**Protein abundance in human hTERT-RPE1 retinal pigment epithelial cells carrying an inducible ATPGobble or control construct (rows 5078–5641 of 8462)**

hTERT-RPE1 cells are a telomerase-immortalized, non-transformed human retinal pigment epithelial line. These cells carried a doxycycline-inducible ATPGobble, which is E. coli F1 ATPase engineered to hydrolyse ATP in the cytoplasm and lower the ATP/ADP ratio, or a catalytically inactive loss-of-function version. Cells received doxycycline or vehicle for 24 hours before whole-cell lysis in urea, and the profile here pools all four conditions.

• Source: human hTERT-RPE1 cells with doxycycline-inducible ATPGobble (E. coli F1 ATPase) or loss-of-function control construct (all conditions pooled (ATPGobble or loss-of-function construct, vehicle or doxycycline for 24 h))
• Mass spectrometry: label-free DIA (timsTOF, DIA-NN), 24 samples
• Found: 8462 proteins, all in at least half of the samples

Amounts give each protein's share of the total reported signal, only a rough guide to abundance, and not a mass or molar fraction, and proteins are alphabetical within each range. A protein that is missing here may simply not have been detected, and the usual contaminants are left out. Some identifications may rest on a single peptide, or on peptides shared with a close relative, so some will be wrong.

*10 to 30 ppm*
symbol	name
ABHD11	sn-1-specific diacylglycerol lipase ABHD11
ABLIM3	Actin-binding LIM protein 3
ABT1	Activator of basal transcription 1
ACAD8	Isobutyryl-CoA dehydrogenase, mitochondrial
ACD	Adrenocortical dysplasia protein homolog
ACOT8	Acyl-coenzyme A thioesterase 8
ACTR8	Actin-related protein 8
ADAM15	Disintegrin and metalloproteinase domain-containing protein 15
ADAM17	Disintegrin and metalloproteinase domain-containing protein 17
ADAMTS1	A disintegrin and metalloproteinase with thrombospondin motifs 1
AGAP1	Arf-GAP with GTPase, ANK repeat and PH domain-containing protein 1
AGAP3	Arf-GAP with GTPase, ANK repeat and PH domain-containing protein 3
AHR	Aryl hydrocarbon receptor
AKAP11	A-kinase anchor protein 11
ALDH2	Aldehyde dehydrogenase, mitochondrial
ALDH5A1	Succinate-semialdehyde dehydrogenase, mitochondrial
ALDH6A1	Methylmalonate-semialdehyde/malonate-semialdehyde dehydrogenase [acylating], mitochondrial
ALG13	UDP-N-acetylglucosamine transferase subunit ALG13
ALS2	Alsin
ANAPC10	Anaphase-promoting complex subunit 10
ANAPC13	Anaphase-promoting complex subunit 13
ANKS1A	Ankyrin repeat and SAM domain-containing protein 1A
ANO6	Anoctamin-6
ANTXR2	Anthrax toxin receptor 2
AOC1	Diamine oxidase [copper-containing]
AP4M1	AP-4 complex subunit mu-1
AP5Z1	AP-5 complex subunit zeta-1
APTX	Aprataxin
ARAP3	Arf-GAP with Rho-GAP domain, ANK repeat and PH domain-containing protein 3
ARFGEF3	Brefeldin A-inhibited guanine nucleotide-exchange protein 3
ARFRP1	ADP-ribosylation factor-related protein 1
ARHGAP12	Rho GTPase-activating protein 12
ARID1B	AT-rich interactive domain-containing protein 1B
ARL15	ADP-ribosylation factor-like protein 15
ARNT	Aryl hydrocarbon receptor nuclear translocator
ARRDC1	Arrestin domain-containing protein 1
ASB3	Ankyrin repeat and SOCS box protein 3
ASB6	Ankyrin repeat and SOCS box protein 6
ASXL1	Polycomb group protein ASXL1
ATF1	Cyclic AMP-dependent transcription factor ATF-1
ATF7	Cyclic AMP-dependent transcription factor ATF-7
ATG12	Ubiquitin-like protein ATG12
ATG13	Autophagy-related protein 13
ATN1	Atrophin-1
ATP1A3	Sodium/potassium-transporting ATPase subunit alpha-3
ATRN	Attractin
AURKA	Aurora kinase A
AZI2	5-azacytidine-induced protein 2
BAD	Bcl2-associated agonist of cell death
BAG1	BAG family molecular chaperone regulator 1
BAIAP2L1	BAR/IMD domain-containing adapter protein 2-like 1
BCAR3	Breast cancer anti-estrogen resistance protein 3
BIRC5	Baculoviral IAP repeat-containing protein 5
BLOC1S4	Biogenesis of lysosome-related organelles complex 1 subunit 4
BLOC1S6	Biogenesis of lysosome-related organelles complex 1 subunit 6
BOLA1	BolA-like protein 1
BRAP	BRCA1-associated protein
BRD1	Bromodomain-containing protein 1
C18orf21	UPF0711 protein C18orf21
C19orf47	Uncharacterized protein C19orf47
C1D	Nuclear nucleic acid-binding protein C1D
C1GALT1	Glycoprotein-N-acetylgalactosamine 3-beta-galactosyltransferase 1
C1orf52	UPF0690 protein C1orf52
C2orf49	Ashwin
C5orf24	UPF0461 protein C5orf24
C8orf82	UPF0598 protein C8orf82
CAMSAP1	Calmodulin-regulated spectrin-associated protein 1
CANT1	Soluble calcium-activated nucleotidase 1
CAPN5	Calpain-5
CAPS	Calcyphosin
CASKIN2	Caskin-2
CASP4	Caspase-4
CASTOR2	Cytosolic arginine sensor for mTORC1 subunit 2
CBLL1	E3 ubiquitin-protein ligase Hakai
CBX4	E3 SUMO-protein ligase CBX4
CBX8	Chromobox protein homolog 8
CCDC186	Coiled-coil domain-containing protein 186
CCNA2	Cyclin-A2
CCNB2	G2/mitotic-specific cyclin-B2
CCNH	Cyclin-H
CCNL1	Cyclin-L1
CCNY	Cyclin-Y
CDC25C	M-phase inducer phosphatase 3
CDC42EP4	Cdc42 effector protein 4
CDK12	Cyclin-dependent kinase 12
CDK16	Cyclin-dependent kinase 16
CDKN1B	Cyclin-dependent kinase inhibitor 1B
CDKN2AIPNL	CDKN2AIP N-terminal-like protein
CDYL	Chromodomain Y-like protein
CENPH	Centromere protein H
CEP350	Centrosome-associated protein 350
CEP44	Centrosomal protein of 44 kDa
CEP85	Centrosomal protein of 85 kDa
CFAP97	Cilia- and flagella-associated protein 97
CFI	Complement factor I
CHAC2	Glutathione-specific gamma-glutamylcyclotransferase 2
CHCHD1	Small ribosomal subunit protein mS37
CHD1	Chromodomain-helicase-DNA-binding protein 1
CHD3	Chromodomain-helicase-DNA-binding protein 3
CHEK2	Serine/threonine-protein kinase Chk2
CHID1	Chitinase domain-containing protein 1
CHKA	Choline kinase alpha
CHMP4C	Charged multivesicular body protein 4c
CHTF18	Chromosome transmission fidelity protein 18 homolog
CIAO3	Cytosolic iron-sulfur assembly component 3
CINP	Cyclin-dependent kinase 2-interacting protein
CKAP2L	Cytoskeleton-associated protein 2-like
CLCN7	H(+)/Cl(-) exchange transporter 7
CLEC16A	Protein CLEC16A
CLSPN	Claspin
CMC1	COX assembly mitochondrial protein homolog
CNOT6L	CCR4-NOT transcription complex subunit 6-like
COA4	Cytochrome c oxidase assembly factor 4 homolog, mitochondrial
COG2	Conserved oligomeric Golgi complex subunit 2
COL12A1	Collagen alpha-1(XII) chain
COL1A1	Collagen alpha-1(I) chain
COX7A2L	Cytochrome c oxidase subunit 7A2-like, mitochondrial
CPT2	Carnitine O-palmitoyltransferase 2, mitochondrial
CPTP	Ceramide-1-phosphate transfer protein
CSNK1E	Casein kinase I isoform epsilon
CTDNEP1	CTD nuclear envelope phosphatase 1
CXorf38	Uncharacterized protein CXorf38
CYP2U1	Cytochrome P450 2U1
DCAF16	DDB1- and CUL4-associated factor 16
DCAF5	DDB1- and CUL4-associated factor 5
DCAF6	DDB1- and CUL4-associated factor 6
DDX49	Probable ATP-dependent RNA helicase DDX49
DDX55	ATP-dependent RNA helicase DDX55
DEGS1	Sphingolipid delta(4)-desaturase DES1
DGKZ	Diacylglycerol kinase zeta
DHX32	Putative pre-mRNA-splicing factor ATP-dependent RNA helicase DHX32
DHX33	ATP-dependent RNA helicase DHX33
DHX8	ATP-dependent RNA helicase DHX8
DNA2	DNA replication ATP-dependent helicase/nuclease DNA2
DNAJC6	Auxilin
DNASE1L1	Deoxyribonuclease-1-like 1
DNASE2	Deoxyribonuclease-2-alpha
DOCK6	Dedicator of cytokinesis protein 6
DPH1	2-(3-amino-3-carboxypropyl)histidine synthase subunit 1
DSTYK	Dual serine/threonine and tyrosine protein kinase
DTNBP1	Dysbindin
DYNC2I2	Cytoplasmic dynein 2 intermediate chain 2
DYNLL2	Dynein light chain 2, cytoplasmic
DYRK1A	Dual specificity tyrosine-phosphorylation-regulated kinase 1A
EAF1	ELL-associated factor 1
EARS2	Nondiscriminating glutamyl-tRNA synthetase EARS2, mitochondrial
ECM1	Extracellular matrix protein 1
EDRF1	Erythroid differentiation-related factor 1
EEPD1	Endonuclease/exonuclease/phosphatase family domain-containing protein 1
EFNB2	Ephrin-B2
EHHADH	Peroxisomal bifunctional enzyme
EHMT2	Histone-lysine N-methyltransferase EHMT2
EIF4EBP2	Eukaryotic translation initiation factor 4E-binding protein 2
ELF1	ETS-related transcription factor Elf-1
ELF2	ETS-related transcription factor Elf-2
ELOF1	Transcription elongation factor 1 homolog
EMC4	ER membrane protein complex subunit 4
ENC1	Ectoderm-neural cortex protein 1
ENTPD6	Ectonucleoside triphosphate diphosphohydrolase 6
EP400	E1A-binding protein p400
EPB41	Protein 4.1
ERBB2	Receptor tyrosine-protein kinase erbB-2
ERCC4	DNA repair endonuclease XPF
ERGIC3	Endoplasmic reticulum-Golgi intermediate compartment protein 3
ERI3	ERI1 exoribonuclease 3
ESS2	Splicing factor ESS-2 homolog
ETFDH	Electron transfer flavoprotein-ubiquinone oxidoreductase, mitochondrial
F8A1	40-kDa huntingtin-associated protein
FAIM	Fas apoptotic inhibitory molecule 1
FAM118B	Protein FAM118B
FAM32A	Protein FAM32A
FAM83G	Protein FAM83G
FBXO17	F-box only protein 17
FER	Tyrosine-protein kinase Fer
FIG4	Polyphosphoinositide phosphatase
FILIP1L	Filamin A-interacting protein 1-like
FITM2	Acyl-coenzyme A diphosphatase FITM2
FLAD1	FAD synthase
FMN2	Formin-2
FNBP1	Formin-binding protein 1
FNBP4	Formin-binding protein 4
FOXJ2	Forkhead box protein J2
FOXO3	Forkhead box protein O3
FOXP1	Forkhead box protein P1
FYTTD1	UAP56-interacting factor
GALT	Galactose-1-phosphate uridylyltransferase
GAPDHS	Glyceraldehyde-3-phosphate dehydrogenase, testis-specific
GDE1	Glycerophosphodiester phosphodiesterase 1
GFER	FAD-linked sulfhydryl oxidase ALR
GFM2	Ribosome-releasing factor 2, mitochondrial
GGA3	ADP-ribosylation factor-binding protein GGA3
GM2A	Ganglioside GM2 activator
GMEB1	Glucocorticoid modulatory element-binding protein 1
GMIP	GEM-interacting protein
GNA12	Guanine nucleotide-binding protein subunit alpha-12
GPALPP1	GPALPP motifs-containing protein 1
GPAM	Glycerol-3-phosphate acyltransferase 1, mitochondrial
GPAT3	Glycerol-3-phosphate acyltransferase 3
GPAT4	Glycerol-3-phosphate acyltransferase 4
GPATCH1	G patch domain-containing protein 1
GPC6	Glypican-6
GPN1	GPN-loop GTPase 1
GPR161	G-protein coupled receptor 161
GPT2	Alanine aminotransferase 2
GRB10	Growth factor receptor-bound protein 10
GRM1	Metabotropic glutamate receptor 1
GTF2H1	General transcription factor IIH subunit 1
GTF2H3	General transcription factor IIH subunit 3
GTF3C6	General transcription factor 3C polypeptide 6
GTPBP6	Putative GTP-binding protein 6
GTSE1	G2 and S phase-expressed protein 1
HAUS7	HAUS augmin-like complex subunit 7
HAUS8	HAUS augmin-like complex subunit 8
HEATR5A	HEAT repeat-containing protein 5A
HECTD3	E3 ubiquitin-protein ligase HECTD3
HECW2	E3 ubiquitin-protein ligase HECW2
HIRA	Protein HIRA
HMBOX1	Homeobox-containing protein 1
HMG20A	High mobility group protein 20A
HMGN5	High mobility group nucleosome-binding domain-containing protein 5
HPS4	BLOC-3 complex member HPS4
HSBP1	Heat shock factor-binding protein 1
HSP90AB2P	Putative heat shock protein HSP 90-beta 2
HYI	Putative hydroxypyruvate isomerase
IBA57	Iron-sulfur cluster assembly factor IBA57, mitochondrial
IDUA	Alpha-L-iduronidase
IFITM3	Interferon-induced transmembrane protein 3
IFRD2	Interferon-related developmental regulator 2
IFT46	Intraflagellar transport protein 46 homolog
INTS4	Integrator complex subunit 4
INTS6	Integrator complex subunit 6
INTS9	Integrator complex subunit 9
IP6K1	Inositol hexakisphosphate kinase 1
IRAK1	Interleukin-1 receptor-associated kinase 1
IRAK4	Interleukin-1 receptor-associated kinase 4
ITGA1	Integrin alpha-1
ITGB3	Integrin beta-3
ITPR1	Inositol 1,4,5-trisphosphate-gated calcium channel ITPR1
JMJD1C	Probable JmjC domain-containing histone demethylation protein 2C
JTB	Protein JTB
KALRN	Kalirin
KCTD12	BTB/POZ domain-containing protein KCTD12
KIAA1143	Uncharacterized protein KIAA1143
KXD1	KxDL motif-containing protein 1
L2HGDH	L-2-hydroxyglutarate dehydrogenase, mitochondrial
LEMD3	Inner nuclear membrane protein Man1
LENG8	Leukocyte receptor cluster member 8
LIMK2	LIM domain kinase 2
LIMS3/LIMS4	LIM and senescent cell antigen-like-containing domain protein 3
LIN54	Protein lin-54 homolog
LOXL1	Lysyl oxidase homolog 1
LRCH4	Leucine-rich repeat and calponin homology domain-containing protein 4
LRIF1	Ligand-dependent nuclear receptor-interacting factor 1
LRRC20	Leucine-rich repeat-containing protein 20
LRRC41	Leucine-rich repeat-containing protein 41
LRRC8E	Volume-regulated anion channel subunit LRRC8E
LYRM7	Complex III assembly factor LYRM7
MAB21L2	Protein mab-21-like 2
MACROD1	ADP-ribose glycohydrolase MACROD1
MAFF	Transcription factor MafF
MAFK	Transcription factor MafK
MAGI3	Membrane-associated guanylate kinase, WW and PDZ domain-containing protein 3
MAIP1	m-AAA protease-interacting protein 1, mitochondrial
MAP3K11	Mitogen-activated protein kinase kinase kinase 11
MAU2	MAU2 chromatid cohesion factor homolog
MAZ	Myc-associated zinc finger protein
MBLAC1	Metallo-beta-lactamase domain-containing protein 1
MBLAC2	Acyl-coenzyme A thioesterase MBLAC2
MCCC1	Methylcrotonoyl-CoA carboxylase subunit alpha, mitochondrial
MEAF6	Chromatin modification-related protein MEAF6
MED14	Mediator of RNA polymerase II transcription subunit 14
MED16	Mediator of RNA polymerase II transcription subunit 16
MED17	Mediator of RNA polymerase II transcription subunit 17
MEF2A	Myocyte-specific enhancer factor 2A
MEF2D	Myocyte-specific enhancer factor 2D
MEGF6	Multiple epidermal growth factor-like domains protein 6
MELK	Maternal embryonic leucine zipper kinase
METTL16	RNA N(6)-adenosine-methyltransferase METTL16
MGAT4B	Alpha-1,3-mannosyl-glycoprotein 4-beta-N-acetylglucosaminyltransferase B
MGME1	Mitochondrial genome maintenance exonuclease 1
MIF4GD	MIF4G domain-containing protein
MINK1	Misshapen-like kinase 1
MITF	Microphthalmia-associated transcription factor
MLKL	Mixed lineage kinase domain-like protein
MORF4L1	Mortality factor 4-like protein 1
MOSPD2	Motile sperm domain-containing protein 2
MRPL30	Large ribosomal subunit protein uL30m
MRPL32	Large ribosomal subunit protein bL32m
MRPL57	Large ribosomal subunit protein mL63
MRPS10	Small ribosomal subunit protein uS10m
MRPS18C	Small ribosomal subunit protein bS18m
MSI2	RNA-binding protein Musashi homolog 2
MT1L	Metallothionein-1L
MTFR1	Mitochondrial fission regulator 1
MTG1	Mitochondrial ribosome-associated GTPase 1
MTM1	Myotubularin
MYD88	Myeloid differentiation primary response protein MyD88
MYH16	Putative uncharacterized protein MYH16
MYO10	Unconventional myosin-X
MYPN	Myopalladin
NAF1	H/ACA ribonucleoprotein complex non-core subunit NAF1
NANP	N-acylneuraminate-9-phosphatase
NARS2	Asparaginyl-tRNA synthetase
NCAPH2	Condensin-2 complex subunit H2
NCK2	Cytoplasmic protein NCK2
NDOR1	NADPH-dependent diflavin oxidoreductase 1
NDUFB1	NADH dehydrogenase [ubiquinone] 1 beta subcomplex subunit 1
NDUFB2	NADH dehydrogenase [ubiquinone] 1 beta subcomplex subunit 2, mitochondrial
NDUFB3	NADH dehydrogenase [ubiquinone] 1 beta subcomplex subunit 3
NDUFC2	NADH dehydrogenase [ubiquinone] 1 subunit C2
NEK1	Serine/threonine-protein kinase Nek1
NFATC4	Nuclear factor of activated T-cells, cytoplasmic 4
NFIX	Nuclear factor 1 X-type
NFRKB	Nuclear factor related to kappa-B-binding protein
NFX1	Transcriptional repressor NF-X1
NGLY1	Peptide-N(4)-(N-acetyl-beta-glucosaminyl)asparagine amidase
NIPSNAP3A	Protein NipSnap homolog 3A
NKIRAS2	NF-kappa-B inhibitor-interacting Ras-like protein 2
NKTR	NK-tumor recognition protein
NOM1	Nucleolar MIF4G domain-containing protein 1
NPEPL1	Probable aminopeptidase NPEPL1
NPHP3	Nephrocystin-3
NR2C2	Nuclear receptor subfamily 2 group C member 2
NR2F6	Nuclear receptor subfamily 2 group F member 6
NSD3	Histone-lysine N-methyltransferase NSD3
NSUN6	tRNA (cytosine(72)-C(5))-methyltransferase NSUN6
NTAN1	Protein N-terminal asparagine amidohydrolase
NTAQ1	Protein N-terminal glutamine amidohydrolase
NUDT16L1	Tudor-interacting repair regulator protein
OARD1	ADP-ribose glycohydrolase OARD1
ODF2	Outer dense fiber protein 2
OIP5	Protein Mis18-beta
OPHN1	Oligophrenin-1
ORMDL1	ORM1-like protein 1
OSBPL1A	Oxysterol-binding protein-related protein 1
OSTM1	Osteopetrosis-associated transmembrane protein 1
PAAT	ATPase PAAT
PARP2	Poly [ADP-ribose] polymerase 2
PARP3	Protein mono-ADP-ribosyltransferase PARP3
PARP9	Protein mono-ADP-ribosyltransferase PARP9
PAXIP1	PAX-interacting protein 1
PCCA	Propionyl-CoA carboxylase alpha chain, mitochondrial
PCCB	Propionyl-CoA carboxylase beta chain, mitochondrial
PCDHGA11	Protocadherin gamma-A11
PCDHGC3	Protocadherin gamma-C3
PCF11	Pre-mRNA cleavage complex 2 protein Pcf11
PCK2	Phosphoenolpyruvate carboxykinase [GTP], mitochondrial
PDIA5	Protein disulfide-isomerase A5
PGGT1B	Geranylgeranyl transferase type-1 subunit beta
PHAF1	Phagosome assembly factor 1
PHC3	Polyhomeotic-like protein 3
PHF10	PHD finger protein 10
PHF19	PHD finger protein 19
PHIP	PH-interacting protein
PHKA1	Phosphorylase b kinase regulatory subunit alpha, skeletal muscle isoform
PHKG2	Phosphorylase b kinase gamma catalytic chain, liver/testis isoform
PHLDA3	Pleckstrin homology-like domain family A member 3
PHYH	Phytanoyl-CoA dioxygenase, peroxisomal
PI4K2B	Phosphatidylinositol 4-kinase type 2-beta
PIKFYVE	1-phosphatidylinositol 3-phosphate 5-kinase
PITPNM1	Membrane-associated phosphatidylinositol transfer protein 1
PKD2	Polycystin-2
PKIA	cAMP-dependent protein kinase inhibitor alpha
PLAU	Urokinase-type plasminogen activator
PLEKHA6	Pleckstrin homology domain-containing family A member 6
PLEKHG3	Pleckstrin homology domain-containing family G member 3
PLEKHM2	Pleckstrin homology domain-containing family M member 2
PMS2P11	Putative postmeiotic segregation increased 2-like protein 11
PNISR	Arginine/serine-rich protein PNISR
PNPLA2	Patatin-like phospholipase domain-containing protein 2
POLG	DNA polymerase subunit gamma-1
POLG2	DNA polymerase subunit gamma-2
POLR1E	DNA-directed RNA polymerase I subunit RPA49
POLR1H	DNA-directed RNA polymerase I subunit RPA12
POLR2K	DNA-directed RNA polymerases I, II, and III subunit RPABC4
POT1	Protection of telomeres protein 1
PPIE	Peptidyl-prolyl cis-trans isomerase E
PPIP5K2	Inositol hexakisphosphate and diphosphoinositol-pentakisphosphate kinase 2
PPP1R37	Protein phosphatase 1 regulatory subunit 37
PRKAG2	5'-AMP-activated protein kinase subunit gamma-2
PRORP	Mitochondrial ribonuclease P catalytic subunit
PRR11	Proline-rich protein 11
PRR12	Proline-rich protein 12
PRUNE1	Exopolyphosphatase PRUNE1
PTEN	Phosphatidylinositol 3,4,5-trisphosphate 3-phosphatase and dual-specificity protein phosphatase PTEN
PTGR2	Prostaglandin reductase 2
PUS1	Pseudouridylate synthase 1 homolog
PXK	PX domain-containing protein kinase-like protein
QTRT2	Queuine tRNA-ribosyltransferase accessory subunit 2
R3HCC1	R3H and coiled-coil domain-containing protein 1
RAB12	Ras-related protein Rab-12
RAC3	Ras-related C3 botulinum toxin substrate 3
RAD54B	DNA repair and recombination protein RAD54B
RALBP1	RalA-binding protein 1
RAMAC	RNA guanine-N7 methyltransferase activating subunit
RASSF8	Ras association domain-containing protein 8
RBM33	RNA-binding protein 33
RBM45	RNA-binding protein 45
RCC1L	RCC1-like G exchanging factor-like protein
RDH13	Retinol dehydrogenase 13
RFC1	Replication factor C subunit 1
RIC1	Guanine nucleotide exchange factor subunit RIC1
RIOX1	Ribosomal oxygenase 1
RLIM	E3 ubiquitin-protein ligase RLIM
RNASE4	Ribonuclease 4
RNF113A	E3 ubiquitin-protein ligase RNF113A
RNF138	E3 ubiquitin-protein ligase RNF138
RNF216	E3 ubiquitin-protein ligase RNF216
RNPEPL1	Aminopeptidase RNPEPL1
ROMO1	Reactive oxygen species modulator 1
RPAP2	Putative RNA polymerase II subunit B1 CTD phosphatase RPAP2
RPF1	Ribosome production factor 1
RPS6KB2	Ribosomal protein S6 kinase beta-2
RPTOR	Regulatory-associated protein of mTOR
RRP36	Ribosomal RNA processing protein 36 homolog
RSBN1	Lysine-specific demethylase 9
RTL8B	Retrotransposon Gag-like protein 8B
RUNX2	Runt-related transcription factor 2
SAC3D1	SAC3 domain-containing protein 1
SCAF1	Splicing factor, arginine/serine-rich 19
SCARB1	Scavenger receptor class B member 1
SDCCAG8	Serologically defined colon cancer antigen 8
SDE2	Splicing regulator SDE2
SEC22A	Vesicle-trafficking protein SEC22a
SECISBP2L	Selenocysteine insertion sequence-binding protein 2-like
SENP6	Sentrin-specific protease 6
SEPTIN6	Septin-6
SFT2D2	Vesicle transport protein SFT2B
SH3PXD2A	SH3 and PX domain-containing protein 2A
SH3PXD2B	SH3 and PX domain-containing protein 2B
SHFL	Shiftless antiviral inhibitor of ribosomal frameshifting protein
SIX3	Homeobox protein SIX3
SLC20A2	Sodium-dependent phosphate transporter 2
SLC25A31	ADP/ATP translocase 4
SLC2A3	Solute carrier family 2, facilitated glucose transporter member 3
SLC30A9	Proton-coupled zinc antiporter SLC30A9, mitochondrial
SLC37A4	Glucose-6-phosphate exchanger SLC37A4
SLC38A2	Sodium-coupled neutral amino acid symporter 2
SLX9	Ribosome biogenesis protein SLX9 homolog
SMAD2	Mothers against decapentaplegic homolog 2
SMARCAL1	SWI/SNF-related matrix-associated actin-dependent regulator of chromatin subfamily A-like protein 1
SMARCD3	SWI/SNF-related matrix-associated actin-dependent regulator of chromatin subfamily D member 3
SMC1B	Structural maintenance of chromosomes protein 1B
SMIM20	Small integral membrane protein 20
SMURF1	E3 ubiquitin-protein ligase SMURF1
SNIP1	Smad nuclear-interacting protein 1
SNTB1	Beta-1-syntrophin
SNX19	Sorting nexin-19
SOD2	Superoxide dismutase [Mn], mitochondrial
SOWAHC	Ankyrin repeat domain-containing protein SOWAHC
SP1	Transcription factor Sp1
SPAST	Spastin
SPG11	Spatacsin
SPOUT1	28S rRNA (uridine-N(3))-methyltransferase
SRBD1	S1 RNA-binding domain-containing protein 1
STARD3NL	STARD3 N-terminal-like protein
STEEP1	STING ER exit protein
STK11IP	Serine/threonine-protein kinase 11-interacting protein
STK17B	Serine/threonine-protein kinase 17B
STX16	Syntaxin-16
SUDS3	Sin3 histone deacetylase corepressor complex component SDS3
SUSD5	Sushi domain-containing protein 5
SV2A	Synaptic vesicle glycoprotein 2A
SVIP	Small VCP/p97-interacting protein
SYNGR1	Synaptogyrin-1
TADA3	Transcriptional adapter 3
TAF5L	TAF5-like RNA polymerase II p300/CBP-associated factor-associated factor 65 kDa subunit 5L
TAF6	Transcription initiation factor TFIID subunit 6
TAF8	Transcription initiation factor TFIID subunit 8
TAF9B	Transcription initiation factor TFIID subunit 9B
TANGO2	Transport and Golgi organization protein 2 homolog
TANK	TRAF family member-associated NF-kappa-B activator
TAOK2	Serine/threonine-protein kinase TAO2
TASOR2	Protein TASOR 2
TBC1D22A	TBC1 domain family member 22A
TBC1D7	TBC1 domain family member 7
TBC1D9	TBC1 domain family member 9
TBP	TATA-box-binding protein
TDRD3	Tudor domain-containing protein 3
TDRP	Testis development-related protein
TECPR2	Tectonin beta-propeller repeat-containing protein 2
TFDP1	Transcription factor Dp-1
TGFBRAP1	Transforming growth factor-beta receptor-associated protein 1
THADA	tRNA (32-2'-O)-methyltransferase regulator THADA
THG1L	Probable tRNA(His) guanylyltransferase
TIMM10B	Mitochondrial import inner membrane translocase subunit Tim10 B
TJAP1	Tight junction-associated protein 1
TMBIM6	Bax inhibitor 1
TMEM101	Transmembrane protein 101
TMEM126A	Transmembrane protein 126A
TMEM147	BOS complex subunit TMEM147
TMEM258	Dolichyl-diphosphooligosaccharide--protein glycosyltransferase subunit TMEM258
TMEM259	Membralin
TMEM63A	Mechanosensitive cation channel TMEM63A
TMEM70	Transmembrane protein 70, mitochondrial
TMOD2	Tropomodulin-2
TMSB15A/TMSB15B/TMSB15C	Thymosin beta-15A
TMUB1	Transmembrane and ubiquitin-like domain-containing protein 1
TNIK	TRAF2 and NCK-interacting protein kinase
TNS2	Tensin-2
TOM1L1	TOM1-like protein 1
TOMM6	Mitochondrial import receptor subunit TOM6 homolog
TPD52	Tumor protein D52
TPST2	Protein-tyrosine sulfotransferase 2
TRAF3	TNF receptor-associated factor 3
TRAF6	TNF receptor-associated factor 6
TRAM1	Translocating chain-associated membrane protein 1
TRAPPC2L	Trafficking protein particle complex subunit 2-like protein
TRAPPC9	Trafficking protein particle complex subunit 9
TRIM24	Transcription intermediary factor 1-alpha
TRIM27	Zinc finger protein RFP
TRIM3	Tripartite motif-containing protein 3
TRIM44	Tripartite motif-containing protein 44
TRIM46	Tripartite motif-containing protein 46
TRIM59	Tripartite motif-containing protein 59
TRIM65	E3 ubiquitin-protein ligase TRIM65
TSC1	Hamartin
TTC13	Tetratricopeptide repeat protein 13
TTF2	Transcription termination factor 2
TTK	Dual specificity protein kinase TTK
TUBGCP6	Gamma-tubulin complex component 6
TUT7	Terminal uridylyltransferase 7
TXNRD3	Thioredoxin reductase 3
TYSND1	Peroxisomal leader peptide-processing protease
UBA7	Ubiquitin-like modifier-activating enzyme 7
UBAC2	Ubiquitin-associated domain-containing protein 2
UBE2F	NEDD8-conjugating enzyme UBE2F
ULBP2	UL16-binding protein 2
UPRT	Uracil phosphoribosyltransferase homolog
UQCC1	Ubiquinol-cytochrome c reductase complex assembly factor 1
URB2	Unhealthy ribosome biogenesis protein 2 homolog
USF2	Upstream stimulatory factor 2
USP22	Ubiquitin carboxyl-terminal hydrolase 22
USP3	Ubiquitin carboxyl-terminal hydrolase 3
USP34	Ubiquitin carboxyl-terminal hydrolase 34
VANGL1	Vang-like protein 1
VEZT	Vezatin
VPS9D1	VPS9 domain-containing protein 1
VRK2	Serine/threonine-protein kinase VRK2
WDR7	WD repeat-containing protein 7
WDR89	WD repeat-containing protein 89
WIPF2	WAS/WASL-interacting protein family member 2
WLS	Protein wntless homolog
WWC3	Protein WWC3
WWTR1	WW domain-containing transcription regulator protein 1
XIAP	E3 ubiquitin-protein ligase XIAP
YIF1A	Protein YIF1A
YIF1B	Protein YIF1B
YJU2	Splicing factor YJU2
ZFAND2B	AN1-type zinc finger protein 2B
ZFAND5	AN1-type zinc finger protein 5
ZFTRAF1	Zinc finger TRAF-type-containing protein 1
ZGPAT	Zinc finger CCCH-type with G patch domain-containing protein
ZHX3	Zinc fingers and homeoboxes protein 3
ZMAT2	Zinc finger matrin-type protein 2
ZNF217	Zinc finger protein 217
ZNF24	Zinc finger protein 24
ZNF512	Zinc finger protein 512
ZNF580	Zinc finger protein 580
ZNF787	Zinc finger protein 787
ZNF800	Zinc finger protein 800
ZNF827	Zinc finger protein 827
ZWINT	Outer kinetochore KNL1 complex subunit ZWINT
ZZZ3	ZZ-type zinc finger-containing protein 3